# Mrpl54 (Large ribosomal subunit protein mL54) in Mus musculus

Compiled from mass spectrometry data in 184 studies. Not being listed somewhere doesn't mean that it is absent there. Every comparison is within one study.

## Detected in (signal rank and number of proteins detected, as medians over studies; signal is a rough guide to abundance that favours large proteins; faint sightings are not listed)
- pancreatic cancer cells  #1400 of 7100 (1 study)
- colon (Mus musculus with Citrobacter rodentium)  #1500 of 4700 (1 study)
- Neuro-2a cells  #2100 of 7200 (2 studies, 1100 to 3000)
- BV-2 cells  #2200 of 8100 (1 study)
- pancreatic cancer organoids  #1800 of 5100 (1 study)
- kidney tubules  #2200 of 6100 (2 studies, 2100 to 2300)
- E0771 cells  #2200 of 6000 (1 study)
- hepatocytes  #2300 of 6600 (3 studies, 1200 to 5000)
- skeletal muscle  #1800 of 3700 (3 studies, 1400 to 2300)
- left ventricle  #2000 of 4900 (3 studies, 2000 to 2400)
- brown adipose tissue  #2300 of 6000 (5 studies, 1700 to 3400)
- renal proximal tubule cells  #1400 of 2000 (1 study)
- muscle stem cells  #2500 of 6900 (1 study)
- muscle-tendon junction  #1900 of 3400 (1 study)
- cardiac outflow tract  #2600 of 6200 (1 study)
- intestine  #3000 of 7800 (2 studies, 2500 to 3500)
- intestinal epithelial cells  #2900 of 7300 (1 study)
- right ventricle  #2400 of 4900 (3 studies, 2300 to 3200)
- fibroblasts  #2400 of 4800 (1 study)
- bone marrow inflammatory monocytes  #2900 of 6700 (1 study)
- cultured hippocampal neurons  #2400 of 4400 (1 study)
- colon epithelial cells  #3000 of 6800 (3 studies, 2600 to 4800)
- primary myoblasts  #2300 of 4100 (1 study)
- colon epithelium (Mus musculus with Citrobacter rodentium)  #2900 of 6300 (1 study)
- heart  #2400 of 4600 (12 studies, middle half 1700 to 2700)
- Hoxb8 progenitor cells  #2600 of 4800 (1 study)
- spermatogonia  #2600 of 4600 (1 study)
- RAW264.7 cells  #2700 of 4900 (1 study)
- diaphragm  #3100 of 6100 (1 study)
- NIH-3T3 cells  #3100 of 6200 (2 studies, 2800 to 3400)
- kidney  #3400 of 7000 (8 studies, middle half 2800 to 3800)
- osteoclasts  #2400 of 3500 (1 study)
- heart left ventricle  #2700 of 4200 (1 study)
- small intestine epithelium  #2900 of 4900 (1 study)
- T cells  #3200 of 6100 (1 study)
- embryonic stem cells  #3200 of 6100 (13 studies, middle half 2900 to 3600)
- soleus muscle  #2900 of 4900 (2 studies, 2900 to 3000)
- cecum  #2800 of 4200 (1 study)
- left atrium  #3100 of 5300 (2 studies, 3000 to 3200)
- kidney medullary cells  #2800 of 4200 (1 study)
- small cell lung cancer cells  #3300 of 5700 (1 study)
- CGR8 cells  #3400 of 6000 (1 study)
- right atrium  #3200 of 5500 (2 studies, 3100 to 3300)
- pancreatic epithelial cells  #3200 of 5400 (1 study)
- intestinal organoids  #3200 of 5300 (2 studies, 2800 to 3700)
- hippocampus  #3600 of 6600 (3 studies, 2600 to 3800)
- CD4+ T cells  #3800 of 7100 (5 studies, 2900 to 4700)
- liver  #3400 of 5700 (31 studies, middle half 2500 to 3700)
- thymus  #4000 of 7900 (2 studies, 3100 to 4800)
- cerebral cortex  #3800 of 6900 (4 studies, 3500 to 4500)
- hepatoma cells  #4300 of 8600 (1 study)
- LM3 cells  #3500 of 5800 (1 study)
- CD8+ T cells  #3900 of 6900 (8 studies, middle half 3500 to 4400)
- neuroblastoma tumor  #4300 of 8200 (2 studies, 2300 to 6300)
- ML-1 cells  #4000 of 7000 (1 study)
- cortical neurons  #4200 of 7300 (2 studies, 3200 to 5100)
- microglia  #4000 of 6300 (3 studies, 2900 to 4300)
- cultured microglia  #4200 of 7000 (1 study)
- cerebellum  #4100 of 6500 (2 studies, 3500 to 4700)
- testis  #5000 of 9600 (2 studies, 4900 to 5100)
- hippocampal neurons  #4600 of 8000 (1 study)
- cytotoxic T cells  #4200 of 6300 (2 studies, 3900 to 4400)
- Th2 cells  #4400 of 7200 (2 studies, 4200 to 4700)
- IMG microglial cells  #4700 of 7700 (2 studies)
- spinal cord stem cell cultures  #4700 of 7700 (1 study)
- pluripotent stem cells  #4500 of 7000 (1 study)
- femur  #4200 of 6200 (1 study)
- prefrontal cortex  #4200 of 6200 (1 study)
- gonadal white adipocytes  #4700 of 7600 (1 study)
- embryonic fibroblasts  #4500 of 6900 (7 studies, 1900 to 4900)
- thalamus  #5200 of 8800 (1 study)
- brain  #5000 of 8300 (5 studies, 3500 to 6700)
- pancreas  #4800 of 7400 (2 studies, 4600 to 5000)
- colon  #5200 of 8800 (3 studies, 3800 to 5500)
- Hepa 1-6 cells  #4900 of 7800 (1 study)
- blood progenitor cells  #5100 of 8300 (1 study)
- spleen  #5100 of 8100 (3 studies, 3600 to 5200)
- visceral adipose tissue  #5300 of 8700 (1 study)
- B16-F10 cells  #5000 of 7400 (1 study)
- lymph node T cells  #4900 of 7000 (1 study)
- stomach  #5200 of 7700 (1 study)
- bone marrow-derived macrophages  #5400 of 7800 (1 study)
- glomeruli  #6600 of 9700 (1 study)

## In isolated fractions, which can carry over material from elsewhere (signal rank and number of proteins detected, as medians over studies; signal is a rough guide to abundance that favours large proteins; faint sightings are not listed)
- heart, mitochondria  #350 of 1300 (1 study)
- brown adipose tissue, mitochondria  #670 of 4300 (1 study)
- liver, mitochondria  #600 of 2000 (1 study)
- brown adipocytes, mitochondria  #880 of 3200 (1 study)
- kidney, nuclear extract  #2000 of 7200 (1 study)

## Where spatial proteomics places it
- mitochondrion  cortical neurons, primary neurons, E14TG2a cells

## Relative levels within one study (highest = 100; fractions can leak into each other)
- left ventricle 100, right ventricle 72, left atrium 39, right atrium 30
- BV-2 cells 100, cultured microglia 9
- kidney 100, liver 86, brain 53
- fractions of 4T1 cells: blebbisomes 100, motile vesicles 77, 2800 g pellet 15, large extracellular vesicles 7

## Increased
- LPS + IL-4 stimulation vs naive [primary B cells from mouse lymph nodes, activated in culture]: 2.2× (n=3)
- LPS and IL-4 (24 h) vs naive [CD19+ B cells sorted from lymph nodes of adult C57BL/6 mice]: 1.6× (n=3)
- CD3/CD28 stimulation for 48 h vs not stimulated, Foxk1 knockout [CD8+ T cells from wild-type mice]: 1.9× (n=4)
- Lrpprc knockout vs control at 7 weeks of age [Percoll-purified mitochondria from hearts of mice]: 1.6× (n=4)
- wild-type Citrobacter rodentium infection vs uninfected [intestinal epithelial cells isolated from the colon of mice]: 1.6× (n=2)
- 4 weeks vs 1 week of age [kidney of C57BL/6J mice]: 1.8× (n=10)
- DEN-induced tumor vs saline-treated liver [mitochondria isolated from liver of adult C3H/HeJ mice]: 8.9× (n=8)
- cold (5 °C) vs thermoneutral (30 °C), 3 weeks [liver of male C57BL/6J mice]: 1.5× (n=8)
- cold (5 °C) vs thermoneutral (30 °C), 3 weeks [subcutaneous white adipose tissue of male C57BL/6J mice]: 2.7× (n=5)

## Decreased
- MYCi361 vs untreated, both activated [primary B cells from mouse lymph nodes]: 4.1× (n=3)
- Usp30 knockout vs wild type, IL-2 maintained [in vitro activated cytotoxic T lymphocytes from mouse, maintained in IL-2]: 3.6× (n=4)
- Usp30 knockout vs wild type, both restimulated with anti-CD3 for 4.5 h [in vitro activated cytotoxic T lymphocytes from mouse, maintained in IL-2]: 1.9× (n=4)
- Clpp knockout plus Lonp1 knockdown vs control [immortalized mouse embryonic fibroblasts]: quantified only in control (n=3)
- 1.5 mM IMT (48 h) vs untreated control [mouse embryonic fibroblasts]: quantified only in control siRNA (n=4)
- day 4 neutrophils vs day 0 progenitors, control cells [neutrophils differentiated from mouse Hoxb8 cells for 4 days vs mouse Hoxb8 cell-derived progenitors, before differentiation]: 2.1× (n=3)
- IMT vs vehicle, both on a high-fat diet [liver tissue of adult male C57BL/6N mice on a high-fat diet]: 4.2× (n=3)
- IMT vs vehicle, both on a chow diet [ultrapure mitochondria isolated from liver of adult male C57BL/6N mice on a chow diet]: 4.9× (n=3)
- IMT vs vehicle, both on a high-fat diet [ultrapure mitochondria isolated from liver of adult male C57BL/6N mice on a high-fat diet]: 4.2× (n=3)
- 24 h 2D culture of primary hepatocytes vs whole liver [primary hepatocytes isolated from liver of adult male C57BL/6NTac mice and 2D-cultured vs liver of adult male C57BL/6NTac mice]: 2.5× (n=8)
- IFN-γ activation vs resting [phagosomes isolated from RAW264.7 mouse macrophages]: quantified only in resting (n=3)
- Psmb7 knockout vs ROSA control knockout, both stimulated with LPS [RAW264.7-Dox-Cas9 mouse macrophage cells with Cas9 induced by doxycycline]: 2.2× (n=3)
- Pkp2 conditional knockout vs control [right ventricle of mice]: 1.3× (n=5)
- CAG-TFAM overexpression vs control [skeletal muscle of C57BL/6N mice]: 4.9× (n=4)

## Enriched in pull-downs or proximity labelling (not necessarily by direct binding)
- Tfam-FLAG vs wild-type anti-FLAG pull-down, high-salt buffer [anti-FLAG pull-downs from crude mitochondria of colon of 13-week-old mice]: quantified only in FLAG high salt (n=4)

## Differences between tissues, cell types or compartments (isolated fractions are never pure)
- kidney vs brain [Mus musculus]: 1.8× higher (n=2)
- kidney vs liver, ZT7 [Mus musculus nuclear extract]: 1.7× higher (n=3)
- left atrium vs left ventricle [heart tissue of mice]: 2.4× lower (n=3)
- liver vs brain [Mus musculus]: 1.6× higher (n=2)
- lung vs liver, ZT7 [Mus musculus nuclear extract]: 3.1× lower (n=3)
- lung vs liver, ZT10 [Mus musculus nuclear extract]: 5.9× lower (n=3)
- right atrium vs right ventricle [heart tissue of mice]: 2.2× lower (n=3)